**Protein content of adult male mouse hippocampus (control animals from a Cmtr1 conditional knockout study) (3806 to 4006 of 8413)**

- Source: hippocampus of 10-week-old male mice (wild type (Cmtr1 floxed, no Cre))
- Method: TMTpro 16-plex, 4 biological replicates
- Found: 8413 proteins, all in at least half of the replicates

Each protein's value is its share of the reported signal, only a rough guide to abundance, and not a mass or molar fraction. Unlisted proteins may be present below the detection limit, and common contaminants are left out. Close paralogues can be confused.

| gene | accession | description | abundance (ppm) |
| --- | --- | --- | --- |
| Eif1a | A0A494BB95 | Eukaryotic translation initiation factor 4C | 41 |
| Spryd7 | Q3TFQ1 | SPRY domain-containing protein 7 | 41 |
| Fam107a | Q78TU8 | Actin-associated protein FAM107A | 41 |
| Eif2b1 | Q99LC8 | Translation initiation factor eIF2B subunit alpha | 41 |
| Slc6a4 | Q60857 | Sodium-dependent serotonin transporter | 41 |
| Wipi2 | Q80W47 | WD repeat domain phosphoinositide-interacting protein 2 | 41 |
| Srpra | Q9DBG7 | Signal recognition particle receptor subunit alpha | 41 |
| Msra | Q9D6Y7 | Mitochondrial peptide methionine sulfoxide reductase | 41 |
| Snrk | Q8VDU5 | SNF-related serine/threonine-protein kinase | 41 |
| Mib1 | Q80SY4 | E3 ubiquitin-protein ligase MIB1 | 41 |
| Ipo11 | Q8K2V6 | Importin-11 | 41 |
| Acap3 | Q6NXL5 | ArfGAP with coiled-coil, ankyrin repeat and PH domains 3 | 41 |
| Pgm2 | Q7TSV4 | Phosphopentomutase | 41 |
| Sephs1 | Q8BH69 | Selenide, water dikinase 1 | 41 |
| Emd | O08579 | Emerin | 41 |
| Dnajc2 | E9Q9H2 | DnaJ homolog subfamily C member 2 | 40 |
| S1pr1 | O08530 | Sphingosine 1-phosphate receptor 1 | 40 |
| Atp2a3 | E9Q559 | Calcium-transporting ATPase | 40 |
| Cux2 | P70298 | Homeobox protein cut-like 2 | 40 |
| Golph3 | Q9CRA5 | Golgi phosphoprotein 3 | 40 |
| Kctd8 | Q50H33 | BTB/POZ domain-containing protein KCTD8 | 40 |
| Cd82 | P40237 | CD82 antigen | 40 |
| Apba2 | A0A0U1RPM0 | Amyloid-beta A4 precursor protein-binding family A member 2 | 40 |
| Itm2b | O89051 | Integral membrane protein 2B | 40 |
| Aarsd1 | Q3THG9 | Alanyl-tRNA editing protein Aarsd1 | 40 |
| Cnih2 | O35089 | Protein cornichon homolog 2 | 40 |
| Brcc3 | P46737 | Lys-63-specific deubiquitinase BRCC36 | 40 |
| Stk11 | Q9WTK7 | Serine/threonine-protein kinase STK11 | 40 |
| Nup88 | Q8CEC0 | Nuclear pore complex protein Nup88 | 40 |
| Fer | P70451 | Tyrosine-protein kinase Fer | 40 |
| Hdac5 | Q9Z2V6 | Histone deacetylase 5 | 40 |
| Ntng2 | Q8R4F1 | Netrin-G2 | 40 |
| Thoc5 | A0A0R4J0J6 | THO complex subunit 5 homolog | 40 |
| Strip2 | Q8C9H6 | Striatin-interacting proteins 2 | 40 |
| Thtpa | Q8JZL3 | Thiamine-triphosphatase | 40 |
| Naa30 | Q8CES0 | N-alpha-acetyltransferase 30 | 40 |
| Igsf21 | Q7TNR6 | Immunoglobulin superfamily member 21 | 40 |
| Scamp4 | Q9JKV5 | Secretory carrier-associated membrane protein 4 | 40 |
| Heph | Q9Z0Z4 | Hephaestin | 40 |
| Ntmt1 | Q8R2U4 | N-terminal Xaa-Pro-Lys N-methyltransferase 1 | 40 |
| Unc45a | A0A5K1VVS7 | Protein unc-45 homolog A | 40 |
| Dbh | Q64237 | Dopamine beta-hydroxylase | 40 |
| Rps27 | Q6ZWU9 | Small ribosomal subunit protein eS27 | 40 |
| Camta2 | B0QZH6 | Calmodulin-binding transcription activator 2 | 40 |
| Zkscan16 | A2ALW2 | Zinc finger with KRAB and SCAN domains 16 | 40 |
| Shtn1 | Q8K2Q9 | Shootin-1 | 40 |
| Ddt | O35215 | D-dopachrome decarboxylase | 40 |
| Ppcs | Q8VDG5 | Phosphopantothenate--cysteine ligase | 40 |
| Gabra4 | Q9D6F4 | Gamma-aminobutyric acid receptor subunit alpha-4 | 40 |
| Arf6 | P62331 | ADP-ribosylation factor 6 | 40 |
| Alg1 | Q921Q3 | Chitobiosyldiphosphodolichol beta-mannosyltransferase | 40 |
| Chrm1 | P12657 | Muscarinic acetylcholine receptor M1 | 40 |
| Fbxl15 | Q91W61 | F-box/LRR-repeat protein 15 | 40 |
| Ttpal | Q9D3D0 | Alpha-tocopherol transfer protein-like | 40 |
| Lyrm4 | Q8K215 | LYR motif-containing protein 4 | 40 |
| Dym | Q8CHY3 | Dymeclin | 40 |
| Tk2 | Q8BN51 | Thymidine kinase 2, mitochondrial | 40 |
| Adgra1 | Q8C4G9 | Adhesion G protein-coupled receptor A1 | 40 |
| Mydgf | Q9CPT4 | Myeloid-derived growth factor | 40 |
| Galnt16 | Q9JJ61 | Polypeptide N-acetylgalactosaminyltransferase 16 | 40 |
| Ttc9 | Q3V038 | Tetratricopeptide repeat protein 9A | 40 |
| Caskin2 | Q8VHK1 | Caskin-2 | 40 |
| Tmem63b | Q3TWI9 | Mechanosensitive cation channel TMEM63B | 40 |
| Ganc | A2AQJ8 | Neutral alpha-glucosidase C | 40 |
| Emc3 | Q99KI3 | ER membrane protein complex subunit 3 | 40 |
| Lgi3 | Q8K406 | Leucine-rich repeat LGI family member 3 | 40 |
| Ankib1 | Q6ZPS6 | Ankyrin repeat and IBR domain-containing protein 1 | 40 |
| Ube3b | Q9ES34 | Ubiquitin-protein ligase E3B | 39 |
| Rnf112 | Q96DY5 | RING finger protein 112 | 39 |
| Znf385a | Q8VD12 | Zinc finger protein 385A | 39 |
| Slc39a12 | Q5FWH7 | Zinc transporter ZIP12 | 39 |
| Kng1 | O08677 | Kininogen-1 | 39 |
| Garem1 | Q3UFT3 | GRB2-associated and regulator of MAPK protein | 39 |
| Ttyh3 | Q6P5F7 | Protein tweety homolog 3 | 39 |
| Usp35 | M0QWN7 | Ubiquitin-specific peptidase 35 | 39 |
| Prag1 | Q571I4 | Inactive tyrosine-protein kinase PRAG1 | 39 |
| Mrpl28 | Q9D1B9 | Large ribosomal subunit protein bL28m | 39 |
| Capn7 | Q9R1S8 | Calpain-7 | 39 |
| Arb2a | Q3TNH5 | Cotranscriptional regulator ARB2A | 39 |
| H2bu2 | Q9D2U9 | H2B.U histone 2 | 39 |
| Cbr4 | Q91VT4 | 3-oxoacyl-[acyl-carrier-protein] reductase | 39 |
| Ppp1r37 | Q8BKR5 | Protein phosphatase 1 regulatory subunit 37 | 39 |
| Desi1 | Q9CQT7 | Desumoylating isopeptidase 1 | 39 |
| Fut8 | Q9WTS2 | Alpha-(1,6)-fucosyltransferase | 39 |
| Mrpl37 | Q921S7 | Large ribosomal subunit protein mL37 | 39 |
| Taco1 | Q8K0Z7 | Translational activator of cytochrome c oxidase 1 | 39 |
| Lrch1 | A0A2I3BQ16 | Leucine-rich repeat and calponin homology domain-containing protein 1 | 39 |
| Borcs5 | E9Q2W8 | BLOC-1-related complex subunit 5 | 39 |
| Coa3 | Q9D2R6 | Cytochrome c oxidase assembly factor 3 homolog, mitochondrial | 39 |
| Cbln4 | Q8BME9 | Cerebellin-4 | 39 |
| Plin4 | A0A571BEC9 | Perilipin-4 | 39 |
| Lrp4 | Q8VI56 | Low-density lipoprotein receptor-related protein 4 | 39 |
| Coq7 | P97478 | NADPH-dependent 3-demethoxyubiquinone 3-hydroxylase, mitochondrial | 39 |
| Pcid2 | Q8BFV2 | PCI domain-containing protein 2 | 39 |
| Crbn | Q8C7D2 | Protein cereblon | 39 |
| Spata2l | Q8BNN1 | Spermatogenesis-associated protein 2-like protein | 39 |
| Ewsr1 | Q5SUT0 | RNA-binding protein EWS | 39 |
| Epha5 | E9PUP9 | Receptor protein-tyrosine kinase | 39 |
| Cdh20 | Q9Z0M3 | Cadherin-20 | 39 |
| Slit3 | Q9WVB4 | Slit homolog 3 protein | 39 |
| Bbs4 | Q8C1Z7 | BBSome complex member BBS4 | 39 |
| Slc20a2 | Q80UP8 | Sodium-dependent phosphate transporter 2 | 39 |
| Czib | Q8BHG2 | CXXC motif containing zinc binding protein | 39 |
| Timm9 | Q9WV98 | Mitochondrial import inner membrane translocase subunit Tim9 | 39 |
| Shprh | Q7TPQ3 | E3 ubiquitin-protein ligase SHPRH | 39 |
| Mrps12 | O35680 | Small ribosomal subunit protein uS12m | 39 |
| Lmf1 | Q3U3R4 | Lipase maturation factor 1 | 39 |
| Rfc2 | Q9WUK4 | Replication factor C subunit 2 | 39 |
| Chd8 | Q09XV5 | Chromodomain-helicase-DNA-binding protein 8 | 39 |
| Dcaf7 | P61963 | DDB1- and CUL4-associated factor 7 | 39 |
| Minpp1 | Q9Z2L6 | Multiple inositol polyphosphate phosphatase 1 | 39 |
| Cers6 | H3BL08 | Ceramide synthase 6 | 39 |
| Gm11639 | A0A1D5RLM8 | Predicted gene 11639 | 39 |
| Cpt2 | P52825 | Carnitine O-palmitoyltransferase 2, mitochondrial | 39 |
| Chat | Q8BQV2 | Choline O-acetyltransferase | 39 |
| Fubp3 | A2AJ72 | Far upstream element (FUSE)-binding protein 3 | 39 |
| Ncoa2 | E9PV80 | Nuclear receptor coactivator | 39 |
| Map6d1 | Q14BB9 | MAP6 domain-containing protein 1 | 39 |
| Mfsd6 | D3Z183 | Major facilitator superfamily domain-containing protein 6 | 39 |
| Srgap1 | D3YZW1 | SLIT-ROBO Rho GTPase-activating protein 1 | 39 |
| Tcf20 | Q9EPQ8 | Transcription factor 20 | 39 |
| Blvrb | Q923D2 | Flavin reductase (NADPH) | 39 |
| Larp7 | Q05CL8 | La-related protein 7 | 39 |
| Rer1 | Q9CQU3 | Protein RER1 | 38 |
| Pla2g15 | Q8VEB4 | Lysosomal phospholipase A and acyltransferase | 38 |
| Srsf6 | Q3TWW8 | Serine/arginine-rich splicing factor 6 | 38 |
| Lyn | P25911 | Tyrosine-protein kinase Lyn | 38 |
| Gucy1a1 | Q9ERL9 | Guanylate cyclase soluble subunit alpha-1 | 38 |
| Mipep | A6H611 | Mitochondrial intermediate peptidase | 38 |
| Srprb | P47758 | Signal recognition particle receptor subunit beta | 38 |
| Cstf1 | Q99LC2 | Cleavage stimulation factor subunit 1 | 38 |
| Rftn1 | Q6A0D4 | Raftlin | 38 |
| Btf3 | Q64152 | Transcription factor BTF3 | 38 |
| Mrps28 | Q9CY16 | Small ribosomal subunit protein bS1m | 38 |
| Naa50 | Q6PGB6 | N-alpha-acetyltransferase 50 | 38 |
| Sowaha | Q8BLS7 | Ankyrin repeat domain-containing protein SOWAHA | 38 |
| Ccdc92 | Q8VDN4 | Coiled-coil domain-containing protein 92 | 38 |
| Ptpn4 | Q9WU22 | Tyrosine-protein phosphatase non-receptor type 4 | 38 |
| Stx16 | Q8BVI5 | Syntaxin-16 | 38 |
| Apbb1 | A0A0R4J2C1 | Amyloid-beta A4 precursor protein-binding family B member 1 | 38 |
| Pip5k1a | F8WI18 | Phosphatidylinositol 4-phosphate 5-kinase type-1 alpha | 38 |
| Tpmt | O55060 | Thiopurine S-methyltransferase | 38 |
| Plppr5 | A0A668KM66 | Phospholipid phosphatase-related protein type 5 | 38 |
| Rgs17 | G5E8E0 | Regulator of G-protein-signaling 17 | 38 |
| Ccnt1 | Q9QWV9 | Cyclin-T1 | 38 |
| Trpc6 | Q61143 | Short transient receptor potential channel 6 | 38 |
| Agpat1 | A0A0R4J263 | 1-acyl-sn-glycerol-3-phosphate acyltransferase | 38 |
| Slc6a6 | O35316 | Sodium- and chloride-dependent taurine transporter | 38 |
| Mapkapk2 | P49138 | MAP kinase-activated protein kinase 2 | 38 |
| Ttbk1 | Q6PCN3 | Tau-tubulin kinase 1 | 38 |
| Fam234a | Q8C0Z1 | Protein FAM234A | 38 |
| Rps28 | G3UYV7 | 40S ribosomal protein S28 | 38 |
| Sipa1l2 | Q80TE4 | Signal-induced proliferation-associated 1-like protein 2 | 38 |
| Maged2 | Q9ER67 | MAGE family member D2 | 38 |
| Gab1 | Q9QYY0 | GRB2-associated-binding protein 1 | 38 |
| Wwox | Q91WL8 | WW domain-containing oxidoreductase | 38 |
| Myadm | O35682 | Myeloid-associated differentiation marker | 38 |
| Glmn | Q8BZM1 | Glomulin | 38 |
| Dapk3 | O54784 | Death-associated protein kinase 3 | 38 |
| Top3b | Q9Z321 | DNA topoisomerase 3-beta-1 | 38 |
| Clvs2 | Q8BG92 | Clavesin-2 | 38 |
| Lrrc73 | B2RWC4 | Gm88 protein | 38 |
| Nlgn4l | B0F2B4 | Neuroligin 4-like | 38 |
| Acox3 | Q9EPL9 | Peroxisomal acyl-coenzyme A oxidase 3 | 38 |
| Tnk2 | A0A0R4J1L0 | Non-specific protein-tyrosine kinase | 38 |
| Slc24a4 | E9PUL6 | Sodium/potassium/calcium exchanger 4 | 38 |
| Phf3 | B2RQG2 | PHD finger protein 3 | 38 |
| Lpp | Q8BFW7 | Lipoma-preferred partner homolog | 38 |
| Ubqln1 | Q8R317 | Ubiquilin-1 | 38 |
| Ahsa2 | Q8N9S3 | Activator of 90 kDa heat shock protein ATPase homolog 2 | 37 |
| Nudt5 | Q9JKX6 | ADP-sugar pyrophosphatase | 37 |
| Zmat4 | Q8BZ94 | Zinc finger matrin-type protein 4 | 37 |
| Ipcef1 | Q5DU31 | Interactor protein for cytohesin exchange factors 1 | 37 |
| Abca7 | E9Q6G4 | ATP-binding cassette sub-family A member 7 | 37 |
| Tfip11 | Q9ERA6 | Tuftelin-interacting protein 11 | 37 |
| Rfx3 | P48381 | Transcription factor RFX3 | 37 |
| Phka2 | Q8BWJ3 | Phosphorylase b kinase regulatory subunit alpha, liver isoform | 37 |
| Slc9a6 | A1L3P4 | Sodium/hydrogen exchanger 6 | 37 |
| Erlec1 | Q8VEH8 | Endoplasmic reticulum lectin 1 | 37 |
| Pycr3 | Q9DCC4 | Pyrroline-5-carboxylate reductase 3 | 37 |
| Srrm1 | E9PUK6 | Serine/arginine repetitive matrix protein 1 | 37 |
| Capns1 | O88456 | Calpain small subunit 1 | 37 |
| Ankrd29 | D3YVV3 | Ankyrin repeat domain 29 | 37 |
| Mapk7 | Q9WVS8 | Mitogen-activated protein kinase 7 | 37 |
| Rrp12 | Q6P5B0 | RRP12-like protein | 37 |
| Arhgef26 | D3YYY8 | Rho guanine nucleotide exchange factor (GEF) 26 | 37 |
| Bace1 | P56818 | Beta-secretase 1 | 37 |
| Arhgef33 | Q8BW86 | Rho guanine nucleotide exchange factor 33 | 37 |
| Arfgap2 | Q99K28 | ADP-ribosylation factor GTPase-activating protein 2 | 37 |
| Lamp5 | Q9D387 | Lysosome-associated membrane glycoprotein 5 | 37 |
| Gstm7 | Q80W21 | Glutathione S-transferase Mu 7 | 37 |
| Sh2b1 | Q91ZM2 | SH2B adapter protein 1 | 37 |
| Vps37a | Q8CHS8 | Vacuolar protein sorting-associated protein 37A | 37 |
| Psph | Q99LS3 | Phosphoserine phosphatase | 37 |
| Fhl2 | O70433 | Four and a half LIM domains protein 2 | 37 |
| Zc3h4 | E9Q8K8 | Zinc finger CCCH domain-containing protein 4 | 37 |
| Hsd17b8 | P50171 | (3R)-3-hydroxyacyl-CoA dehydrogenase | 37 |
| Ptbp1 | P17225 | Polypyrimidine tract-binding protein 1 | 37 |
| Smg1 | Q8BKX6 | Serine/threonine-protein kinase SMG1 | 37 |
| Tomm20 | Q9DCC8 | Mitochondrial import receptor subunit TOM20 homolog | 37 |
| Fhip1b | Q3U2I3 | FHF complex subunit HOOK-interacting protein 1B | 37 |